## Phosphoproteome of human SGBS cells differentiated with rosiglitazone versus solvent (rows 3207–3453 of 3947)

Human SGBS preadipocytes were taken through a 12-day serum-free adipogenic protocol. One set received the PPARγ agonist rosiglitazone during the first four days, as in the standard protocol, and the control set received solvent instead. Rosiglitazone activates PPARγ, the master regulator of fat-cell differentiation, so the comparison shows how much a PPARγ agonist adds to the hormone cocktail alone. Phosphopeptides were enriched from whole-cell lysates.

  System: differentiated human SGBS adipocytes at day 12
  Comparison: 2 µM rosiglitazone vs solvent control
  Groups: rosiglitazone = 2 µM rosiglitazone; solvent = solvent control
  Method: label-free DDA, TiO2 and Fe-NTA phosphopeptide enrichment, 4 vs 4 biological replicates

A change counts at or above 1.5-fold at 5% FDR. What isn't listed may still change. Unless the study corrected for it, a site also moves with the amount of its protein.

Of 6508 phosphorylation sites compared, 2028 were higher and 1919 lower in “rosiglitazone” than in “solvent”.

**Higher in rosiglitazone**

| symbol | residue | accession | protein | factor |
| --- | --- | --- | --- | --- |
| MPHOSPH10 | S242 | O00566 | U3 small nucleolar ribonucleoprotein protein MPP10 | 1.9-fold |
| EIF4B | T461 | P23588 | Eukaryotic translation initiation factor 4B | 1.9-fold |
| ZNF687 | S225 | Q8N1G0 | Zinc finger protein 687 | 1.9-fold |
| CAST | S133 | P20810 | Calpastatin | 1.9-fold |
| PNPO | S241 | Q9NVS9 | Pyridoxine-5'-phosphate oxidase | 1.9-fold |
| RBBP6 | S1179 | Q7Z6E9 | E3 ubiquitin-protein ligase RBBP6 | 1.9-fold |
| SCAF11 | S338 | Q99590 | Protein SCAF11 | 1.9-fold |
| TBC1D22A | S167 | Q8WUA7 | TBC1 domain family member 22A | 1.9-fold |
| WDR44 | S561 | Q5JSH3 | WD repeat-containing protein 44 | 1.9-fold |
| PACSIN2 | S399 and/or S403 | Q9UNF0 | Protein kinase C and casein kinase substrate in neurons protein 2 | 1.9-fold |
| SLAIN2 | T313 | Q9P270 | SLAIN motif-containing protein 2 | 1.9-fold |
| PHC2 | T618 and/or S621 | Q8IXK0 | Polyhomeotic-like protein 2 | 1.9-fold |
| SRPK1 | S51 | Q96SB4 | SRSF protein kinase 1 | 1.9-fold |
| FOXK1 | S428 | P85037 | Forkhead box protein K1 | 1.9-fold |
| MAP4K2 | S328 | Q12851 | Mitogen-activated protein kinase kinase kinase kinase 2 | 1.9-fold |
| ARHGAP18 | S66 | Q8N392 | Rho GTPase-activating protein 18 | 1.9-fold |
| MAST2 | S876 | Q6P0Q8 | Microtubule-associated serine/threonine-protein kinase 2 | 1.9-fold |
| TRAPPC12 | S276 | Q8WVT3 | Trafficking protein particle complex subunit 12 | 1.9-fold |
| ARHGEF11 | S635 | O15085 | Rho guanine nucleotide exchange factor 11 | 1.9-fold |
| KHDRBS1 | T61 | Q07666 | KH domain-containing, RNA-binding, signal transduction-associated protein 1 | 1.9-fold |
| BCL9L | S21 | Q86UU0 | B-cell CLL/lymphoma 9-like protein | 1.9-fold |
| TNKS1BP1 | S1385 | Q9C0C2 | 182 kDa tankyrase-1-binding protein | 1.9-fold |
| KLC2 | S556 | Q9H0B6 | Kinesin light chain 2 | 1.9-fold |
| ROCK1 | S1098 and/or S1108 | Q13464 | Rho-associated protein kinase 1 | 1.9-fold |
| SMN1 | S31 | Q16637 | Survival motor neuron protein | 1.9-fold |
| MAP1A | S1326 | P78559 | Microtubule-associated protein 1A | 1.9-fold |
| MKNK2 | S452 | Q9HBH9 | MAP kinase-interacting serine/threonine-protein kinase 2 | 1.9-fold |
| TNS1 | T1209 and/or T1211 | Q9HBL0 | Tensin-1 | 1.9-fold |
| ARHGEF11 | T672 | O15085 | Rho guanine nucleotide exchange factor 11 | 1.9-fold |
| ARHGEF2 | S121 | Q92974 | Rho guanine nucleotide exchange factor 2 | 1.9-fold |
| CALCOCO2 | S355 | Q13137 | Calcium-binding and coiled-coil domain-containing protein 2 | 1.9-fold |
| PTPN12 | T509 | Q05209 | Tyrosine-protein phosphatase non-receptor type 12 | 1.9-fold |
| CLASP1 | S1196 | Q7Z460 | CLIP-associating protein 1 | 1.9-fold |
| CHAMP1 | S286 | Q96JM3 | Chromosome alignment-maintaining phosphoprotein 1 | 1.9-fold |
| MAPKAP1 | S510 | Q9BPZ7 | Target of rapamycin complex 2 subunit MAPKAP1 | 1.9-fold |
| SRRM1 | T846 | Q8IYB3 | Serine/arginine repetitive matrix protein 1 | 1.9-fold |
| IRS1 | S315 and/or S323 | P35568 | Insulin receptor substrate 1 | 1.9-fold |
| CC2D1A | T92 | Q6P1N0 | Coiled-coil and C2 domain-containing protein 1A | 1.9-fold |
| AKAP11 | T1100 | Q9UKA4 | A-kinase anchor protein 11 | 1.9-fold |
| BRAP | S119 | Q7Z569 | BRCA1-associated protein | 1.9-fold |
| KPNA3 | S60 | O00505 | Importin subunit alpha-4 | 1.9-fold |
| SSH3 | S87 | Q8TE77 | Protein phosphatase Slingshot homolog 3 | 1.9-fold |
| LRPAP1 | T248 | P30533 | Alpha-2-macroglobulin receptor-associated protein | 1.9-fold |
| ANKHD1 | S93 and/or S95 | Q8IWZ3 | Ankyrin repeat and KH domain-containing protein 1 | 1.9-fold |
| CHAMP1 | S108 | Q96JM3 | Chromosome alignment-maintaining phosphoprotein 1 | 1.9-fold |
| PRICKLE2 | T539 | Q7Z3G6 | Prickle-like protein 2 | 1.9-fold |
| ARHGAP18 | S69 | Q8N392 | Rho GTPase-activating protein 18 | 1.9-fold |
| NCOR2 | S2413 | Q9Y618 | Nuclear receptor corepressor 2 | 1.9-fold |
| TRMT1 | S625 | Q9NXH9 | tRNA (guanine(26)-N(2))-dimethyltransferase | 1.9-fold |
| RETREG2 | T279 and/or S281 | Q8NC44 | Reticulophagy regulator 2 | 1.9-fold |
| PLIN3 | S31 | O60664 | Perilipin-3 | 1.9-fold |
| ARHGAP17 | S161 and/or S171 | Q68EM7 | Rho GTPase-activating protein 17 | 1.9-fold |
| SH3PXD2A | S819 | Q5TCZ1 | SH3 and PX domain-containing protein 2A | 1.9-fold |
| GYS1 | S653 | P13807 | Glycogen [starch] synthase, muscle | 1.9-fold |
| SNX33 | S100 and/or S108 | Q8WV41 | Sorting nexin-33 | 1.9-fold |
| C2orf49 | T198 | Q9BVC5 | Ashwin | 1.9-fold |
| GRIPAP1 | S692 | Q4V328 | GRIP1-associated protein 1 | 1.9-fold |
| FRMD6 | S542 | Q96NE9 | FERM domain-containing protein 6 | 1.9-fold |
| CDK13 | T1246 | Q14004 | Cyclin-dependent kinase 13 | 1.9-fold |
| ZZEF1 | S2443 | O43149 | Zinc finger ZZ-type and EF-hand domain-containing protein 1 | 1.9-fold |
| UBXN7 | S288 | O94888 | UBX domain-containing protein 7 | 1.9-fold |
| TAB2 | S527 | Q9NYJ8 | TGF-beta-activated kinase 1 and MAP3K7-binding protein 2 | 1.9-fold |
| TAB2 | S524 | Q9NYJ8 | TGF-beta-activated kinase 1 and MAP3K7-binding protein 2 | 1.9-fold |
| RFTN1 | S450 | Q14699 | Raftlin | 1.9-fold |
| THRAP3 | S379 | Q9Y2W1 | Thyroid hormone receptor-associated protein 3 | 1.9-fold |
| SH3PXD2A | S567 | Q5TCZ1 | SH3 and PX domain-containing protein 2A | 1.9-fold |
| SPTBN1 | T2171 | Q01082 | Spectrin beta chain, non-erythrocytic 1 | 1.9-fold |
| PDXDC1 | S722 | Q6P996 | Pyridoxal-dependent decarboxylase domain-containing protein 1 | 1.9-fold |
| SF3B1 | T223 | O75533 | Splicing factor 3B subunit 1 | 1.9-fold |
| VCL | S346 | P18206 | Vinculin | 1.9-fold |
| NUP98 | S888 | P52948 | Nuclear pore complex protein Nup98-Nup96 | 1.9-fold |
| SYNJ1 | T1220 | O43426 | Synaptojanin-1 | 1.9-fold |
| LIMA1 | S225 | Q9UHB6 | LIM domain and actin-binding protein 1 | 1.9-fold |
| FNBP1L | S295 | Q5T0N5 | Formin-binding protein 1-like | 1.9-fold |
| LIMD1 | S316 | Q9UGP4 | LIM domain-containing protein 1 | 1.9-fold |
| TNKS1BP1 | S1297 and/or S1301 | Q9C0C2 | 182 kDa tankyrase-1-binding protein | 1.9-fold |
| HS1BP3 | S194 | Q53T59 | HCLS1-binding protein 3 | 1.9-fold |
| SUPT5H | S666 | O00267 | Transcription elongation factor SPT5 | 1.9-fold |
| TSC2 | S1387 | P49815 | Tuberin | 1.9-fold |
| MIA3 | S1906 | Q5JRA6 | Transport and Golgi organization protein 1 homolog | 1.9-fold |
| ANK2 | S3833 | Q01484 | Ankyrin-2 | 1.9-fold |
| PBXIP1 | S45 | Q96AQ6 | Pre-B-cell leukemia transcription factor-interacting protein 1 | 1.9-fold |
| MAST2 | S74 | Q6P0Q8 | Microtubule-associated serine/threonine-protein kinase 2 | 1.8-fold |
| LRRFIP2 | S328 | Q9Y608 | Leucine-rich repeat flightless-interacting protein 2 | 1.8-fold |
| CDK7 | T170 | P50613 | Cyclin-dependent kinase 7 | 1.8-fold |
| ARHGEF2 | S122 | Q92974 | Rho guanine nucleotide exchange factor 2 | 1.8-fold |
| EPS15L1 | S575 | Q9UBC2 | Epidermal growth factor receptor substrate 15-like 1 | 1.8-fold |
| TNS1 | S463 | Q9HBL0 | Tensin-1 | 1.8-fold |
| PRRC2A | S764 | P48634 | Protein PRRC2A | 1.8-fold |
| DLG1 | S687 | Q12959 | Disks large homolog 1 | 1.8-fold |
| CAVIN1 | S40 | Q6NZI2 | Caveolae-associated protein 1 | 1.8-fold |
| EIF4G2 | S395 | P78344 | Eukaryotic translation initiation factor 4 gamma 2 | 1.8-fold |
| DPY19L4 | T391 | Q7Z388 | Probable C-mannosyltransferase DPY19L4 | 1.8-fold |
| MED1 | S774 | Q15648 | Mediator of RNA polymerase II transcription subunit 1 | 1.8-fold |
| SRRM2 | S1462 | Q9UQ35 | Serine/arginine repetitive matrix protein 2 | 1.8-fold |
| HSP90AB1 | S261 | P08238 | Heat shock protein HSP 90-beta | 1.8-fold |
| BIN1 | S298 | O00499 | Myc box-dependent-interacting protein 1 | 1.8-fold |
| CEP170B | S772 | Q9Y4F5 | Centrosomal protein of 170 kDa protein B | 1.8-fold |
| AKAP12 | T1116 | Q02952 | A-kinase anchor protein 12 | 1.8-fold |
| TAF15 | S226 | Q92804 | TATA-binding protein-associated factor 2N | 1.8-fold |
| C2orf49 | S189 | Q9BVC5 | Ashwin | 1.8-fold |
| TRAPPC14 | S519 | Q8WVR3 | Trafficking protein particle complex subunit 14 | 1.8-fold |
| PALM2AKAP2 | S1083 | Q9Y2D5 | PALM2-AKAP2 fusion protein | 1.8-fold |
| DENND4A | S1511 | Q7Z401 | C-myc promoter-binding protein | 1.8-fold |
| RRP1B | S452 | Q14684 | Ribosomal RNA processing protein 1 homolog B | 1.8-fold |
| USP10 | T208 | Q14694 | Ubiquitin carboxyl-terminal hydrolase 10 | 1.8-fold |
| NME1 | S120 | P15531 | Nucleoside diphosphate kinase A | 1.8-fold |
| HUWE1 | S3906 | Q7Z6Z7 | E3 ubiquitin-protein ligase HUWE1 | 1.8-fold |
| EIF4G1 | S1185 | Q04637 | Eukaryotic translation initiation factor 4 gamma 1 | 1.8-fold |
| MRE11 | S649 | P49959 | Double-strand break repair protein MRE11 | 1.8-fold |
| CDK12 | S274 and/or S276 | Q9NYV4 | Cyclin-dependent kinase 12 | 1.8-fold |
| TSC2 | S1448 | P49815 | Tuberin | 1.8-fold |
| HARS2 | S67 | P49590 | Histidine--tRNA ligase, mitochondrial | 1.8-fold |
| TBC1D16 | S745 | Q8TBP0 | TBC1 domain family member 16 | 1.8-fold |
| SLC4A1AP | S258 | Q9BWU0 | Kanadaptin | 1.8-fold |
| LARP4B | S601 | Q92615 | La-related protein 4B | 1.8-fold |
| BNIP2 | S114 | Q12982 | BCL2/adenovirus E1B 19 kDa protein-interacting protein 2 | 1.8-fold |
| DAB2IP | S747 | Q5VWQ8 | Disabled homolog 2-interacting protein | 1.8-fold |
| ZMYM4 | S1181 | Q5VZL5 | Zinc finger MYM-type protein 4 | 1.8-fold |
| BAG6 | S964 | P46379 | Large proline-rich protein BAG6 | 1.8-fold |
| PCYT1A | S329 and/or S331 | P49585 | Choline-phosphate cytidylyltransferase A | 1.8-fold |
| SSH3 | S9 | Q8TE77 | Protein phosphatase Slingshot homolog 3 | 1.8-fold |
| DCTN2 | T198 | Q13561 | Dynactin subunit 2 | 1.8-fold |

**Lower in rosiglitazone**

| gene name | site | accession | protein | factor |
| --- | --- | --- | --- | --- |
| PGRMC2 | T211 | O15173 | Membrane-associated progesterone receptor component 2 | 1.8-fold |
| CDK13 | S315 and/or S317 and/or S325 | Q14004 | Cyclin-dependent kinase 13 | 1.8-fold |
| AHNAK | S5784 | Q09666 | Neuroblast differentiation-associated protein AHNAK | 1.8-fold |
| EPN2 | S173 | O95208 | Epsin-2 | 1.8-fold |
| RAD23B | T155 | P54727 | UV excision repair protein RAD23 homolog B | 1.8-fold |
| CANX | S554 | P27824 | Calnexin | 1.8-fold |
| MON1A | T130 | Q86VX9 | Vacuolar fusion protein MON1 homolog A | 1.8-fold |
| SH3BP1 | S544 | Q9Y3L3 | SH3 domain-binding protein 1 | 1.8-fold |
| SPTBN1 | S2314 | Q01082 | Spectrin beta chain, non-erythrocytic 1 | 1.8-fold |
| EPB41L3 | T492 | Q9Y2J2 | Band 4.1-like protein 3 | 1.8-fold |
| DOK1 | S460 | Q99704 | Docking protein 1 | 1.8-fold |
| AGFG1 | T177 | P52594 | Arf-GAP domain and FG repeat-containing protein 1 | 1.8-fold |
| DDB1 | S401 | Q16531 | DNA damage-binding protein 1 | 1.8-fold |
| TNS1 | S706 | Q9HBL0 | Tensin-1 | 1.8-fold |
| PHLDB1 | T516 | Q86UU1 | Pleckstrin homology-like domain family B member 1 | 1.8-fold |
| MAP2K2 | S23 | P36507 | Dual specificity mitogen-activated protein kinase kinase 2 | 1.8-fold |
| PPFIBP1 | S599 | Q86W92 | Liprin-beta-1 | 1.8-fold |
| ANKRD12 | S149 | Q6UB98 | Ankyrin repeat domain-containing protein 12 | 1.8-fold |
| MAP7D1 | S548 | Q3KQU3 | MAP7 domain-containing protein 1 | 1.8-fold |
| PLEC | S4389 | Q15149 | Plectin | 1.8-fold |
| STX7 | S129 | O15400 | Syntaxin-7 | 1.8-fold |
| HNRNPD | S82 | Q14103 | Heterogeneous nuclear ribonucleoprotein D0 | 1.8-fold |
| AHNAK | S5752 | Q09666 | Neuroblast differentiation-associated protein AHNAK | 1.8-fold |
| GIT2 | S8 | Q14161 | ARF GTPase-activating protein GIT2 | 1.8-fold |
| PEAK1 | S1035 | Q9H792 | Inactive tyrosine-protein kinase PEAK1 | 1.8-fold |
| TNKS1BP1 | S437 | Q9C0C2 | 182 kDa tankyrase-1-binding protein | 1.8-fold |
| SON | S94 | P18583 | Protein SON | 1.8-fold |
| ZC3H13 | S316 and/or T317 | Q5T200 | Zinc finger CCCH domain-containing protein 13 | 1.8-fold |
| CEP170 | S1112 | Q5SW79 | Centrosomal protein of 170 kDa | 1.8-fold |
| ERRFI1 | S326 | Q9UJM3 | ERBB receptor feedback inhibitor 1 | 1.8-fold |
| SPTBN1 | S2319 | Q01082 | Spectrin beta chain, non-erythrocytic 1 | 1.8-fold |
| AKAP11 | S1580 | Q9UKA4 | A-kinase anchor protein 11 | 1.8-fold |
| GAB1 | S419 | Q13480 | GRB2-associated-binding protein 1 | 1.8-fold |
| MYCBP2 | S3505 | O75592 | E3 ubiquitin-protein ligase MYCBP2 | 1.8-fold |
| SP100 | S18 | P23497 | Nuclear autoantigen Sp-100 | 1.8-fold |
| HNRNPD | S83 | Q14103 | Heterogeneous nuclear ribonucleoprotein D0 | 1.8-fold |
| NELFE | S51 | P18615 | Negative elongation factor E | 1.8-fold |
| WNK1 | S2038 | Q9H4A3 | Serine/threonine-protein kinase WNK1 | 1.8-fold |
| TNS2 | S941 | Q63HR2 | Tensin-2 | 1.8-fold |
| MTM1 | S221 | Q13496 | Myotubularin | 1.8-fold |
| NFIX | S301 | Q14938 | Nuclear factor 1 X-type | 1.8-fold |
| AHNAK | T218 | Q09666 | Neuroblast differentiation-associated protein AHNAK | 1.8-fold |
| AFAP1 | T341 and/or S342 | Q8N556 | Actin filament-associated protein 1 | 1.8-fold |
| TOR1AIP1 | S215 | Q5JTV8 | Torsin-1A-interacting protein 1 | 1.8-fold |
| PACS2 | S416 | Q86VP3 | Phosphofurin acidic cluster sorting protein 2 | 1.8-fold |
| MAP1A | T1835 | P78559 | Microtubule-associated protein 1A | 1.8-fold |
| AFAP1 | S336 and/or T337 | Q8N556 | Actin filament-associated protein 1 | 1.8-fold |
| REPS1 | S558 | Q96D71 | RalBP1-associated Eps domain-containing protein 1 | 1.8-fold |
| AHNAK | S220 | Q09666 | Neuroblast differentiation-associated protein AHNAK | 1.8-fold |
| MINK1 | S732 | Q8N4C8 | Misshapen-like kinase 1 | 1.8-fold |
| TNS1 | S1239 | Q9HBL0 | Tensin-1 | 1.8-fold |
| ARAF | S257 | P10398 | Serine/threonine-protein kinase A-Raf | 1.8-fold |
| RBBP6 | S1328 | Q7Z6E9 | E3 ubiquitin-protein ligase RBBP6 | 1.8-fold |
| MACF1 | T4498 | Q9UPN3 | Microtubule-actin cross-linking factor 1, isoforms 1/2/3/4/5 | 1.8-fold |
| DOCK10 | T1440 | Q96BY6 | Dedicator of cytokinesis protein 10 | 1.8-fold |
| AHNAK | S332 | Q09666 | Neuroblast differentiation-associated protein AHNAK | 1.8-fold |
| SPTBN1 | S2307 and/or S2316 and/or T2317 | Q01082 | Spectrin beta chain, non-erythrocytic 1 | 1.8-fold |
| SPTBN1 | S2308 | Q01082 | Spectrin beta chain, non-erythrocytic 1 | 1.8-fold |
| CDK13 | T1058 | Q14004 | Cyclin-dependent kinase 13 | 1.8-fold |
| SPTBN1 | T2320 | Q01082 | Spectrin beta chain, non-erythrocytic 1 | 1.8-fold |
| PRKD1 | S237 | Q15139 | Serine/threonine-protein kinase D1 | 1.8-fold |
| PDLIM5 | S111 | Q96HC4 | PDZ and LIM domain protein 5 | 1.8-fold |
| COBLL1 | S326 | Q53SF7 | Cordon-bleu protein-like 1 | 1.8-fold |
| CLIP1 | S204 | P30622 | CAP-Gly domain-containing linker protein 1 | 1.8-fold |
| SUFU | S346 | Q9UMX1 | Suppressor of fused homolog | 1.8-fold |
| SRGAP1 | T1004 and/or S1005 | Q7Z6B7 | SLIT-ROBO Rho GTPase-activating protein 1 | 1.8-fold |
| DENND1A | S592 | Q8TEH3 | DENN domain-containing protein 1A | 1.8-fold |
| FOXK1 | S431 | P85037 | Forkhead box protein K1 | 1.7-fold |
| TP53BP1 | S831 | Q12888 | TP53-binding protein 1 | 1.7-fold |
| YBX3 | S203 | P16989 | Y-box-binding protein 3 | 1.7-fold |
| BRD3 | S263 | Q15059 | Bromodomain-containing protein 3 | 1.7-fold |
| THRAP3 | S248 | Q9Y2W1 | Thyroid hormone receptor-associated protein 3 | 1.7-fold |
| SLC25A46 | S32 | Q96AG3 | Mitochondrial outer membrane protein SLC25A46 | 1.7-fold |
| TNKS1BP1 | S672 | Q9C0C2 | 182 kDa tankyrase-1-binding protein | 1.7-fold |
| ARHGAP21 | S1514 | Q5T5U3 | Rho GTPase-activating protein 21 | 1.7-fold |
| TGOLN2 | S71 | O43493 | Trans-Golgi network integral membrane protein 2 | 1.7-fold |
| RALBP1 | S62 | Q15311 | RalA-binding protein 1 | 1.7-fold |
| GIT2 | S510 and/or S514 | Q14161 | ARF GTPase-activating protein GIT2 | 1.7-fold |
| RALGPS2 | T326 | Q86X27 | Ras-specific guanine nucleotide-releasing factor RalGPS2 | 1.7-fold |
| IGF2BP2 | S162 | Q9Y6M1 | Insulin-like growth factor 2 mRNA-binding protein 2 | 1.7-fold |
| TGOLN2 | S68 | O43493 | Trans-Golgi network integral membrane protein 2 | 1.7-fold |
| ANXA2 | S164 | P07355 | Annexin A2 | 1.7-fold |
| TNS2 | S648 | Q63HR2 | Tensin-2 | 1.7-fold |
| STK10 | S514 | O94804 | Serine/threonine-protein kinase 10 | 1.7-fold |
| PPP1R12A | S445 | O14974 | Protein phosphatase 1 regulatory subunit 12A | 1.7-fold |
| PRRC2C | T822 | Q9Y520 | Protein PRRC2C | 1.7-fold |
| EPS8L2 | S479 | Q9H6S3 | Epidermal growth factor receptor kinase substrate 8-like protein 2 | 1.7-fold |
| CLIP1 | S143 | P30622 | CAP-Gly domain-containing linker protein 1 | 1.7-fold |
| PDS5B | S1358 | Q9NTI5 | Sister chromatid cohesion protein PDS5 homolog B | 1.7-fold |
| LIMCH1 | S377 | Q9UPQ0 | LIM and calponin homology domains-containing protein 1 | 1.7-fold |
| IRF2BP1 | S436 | Q8IU81 | Interferon regulatory factor 2-binding protein 1 | 1.7-fold |
| EML4 | S146 | Q9HC35 | Echinoderm microtubule-associated protein-like 4 | 1.7-fold |
| CTNNA1 | S652 | P35221 | Catenin alpha-1 | 1.7-fold |
| TAGLN | S186 | Q01995 | Transgelin | 1.7-fold |
| KIF13B | S1644 | Q9NQT8 | Kinesin-like protein KIF13B | 1.7-fold |
| AGFG1 | S181 | P52594 | Arf-GAP domain and FG repeat-containing protein 1 | 1.7-fold |
| NCOR2 | S1025 | Q9Y618 | Nuclear receptor corepressor 2 | 1.7-fold |
| PALLD | S479 and/or S484 | Q8WX93 | Palladin | 1.7-fold |
| ADD3 | S681 | Q9UEY8 | Gamma-adducin | 1.7-fold |
| RAB11FIP5 | S538 | Q9BXF6 | Rab11 family-interacting protein 5 | 1.7-fold |
| SEPTIN9 | T42 | Q9UHD8 | Septin-9 | 1.7-fold |
| OPTN | S526 | Q96CV9 | Optineurin | 1.7-fold |
| RBM7 | S136 | Q9Y580 | RNA-binding protein 7 | 1.7-fold |
| SIPA1L3 | S1364 | O60292 | Signal-induced proliferation-associated 1-like protein 3 | 1.7-fold |
| PEAK1 | S861 | Q9H792 | Inactive tyrosine-protein kinase PEAK1 | 1.7-fold |
| CALU | S69 | O43852 | Calumenin | 1.7-fold |
| LARP1B | S343 | Q659C4 | La-related protein 1B | 1.7-fold |
| FOXO1 | T467 | Q12778 | Forkhead box protein O1 | 1.7-fold |
| PPP1R18 | S133 | Q6NYC8 | Phostensin | 1.7-fold |
| CDC42BPB | T423 | Q9Y5S2 | Serine/threonine-protein kinase MRCK beta | 1.7-fold |
| MARCKS | S131 | P29966 | Myristoylated alanine-rich C-kinase substrate | 1.7-fold |
| NFIX | S280 | Q14938 | Nuclear factor 1 X-type | 1.7-fold |
| IL6ST | S820 | P40189 | Interleukin-6 receptor subunit beta | 1.7-fold |
| DLC1 | S842 | Q96QB1 | Rho GTPase-activating protein 7 | 1.7-fold |
| ARHGAP1 | S50 | Q07960 | Rho GTPase-activating protein 1 | 1.7-fold |
| PPP1R18 | S125 | Q6NYC8 | Phostensin | 1.7-fold |
| EIF4EBP1 | T50 | Q13541 | Eukaryotic translation initiation factor 4E-binding protein 1 | 1.7-fold |
| MAP7D1 | S544 | Q3KQU3 | MAP7 domain-containing protein 1 | 1.7-fold |
| MYLK | S1776 | Q15746 | Myosin light chain kinase, smooth muscle | 1.7-fold |
| NCL | S206 | P19338 | Nucleolin | 1.7-fold |
| NCL | S184 | P19338 | Nucleolin | 1.7-fold |
| MYH10 | S1962 | P35580 | Myosin-10 | 1.7-fold |
| FSTL1 | S165 | Q12841 | Follistatin-related protein 1 | 1.7-fold |
| ANXA2 | S127 | P07355 | Annexin A2 | 1.7-fold |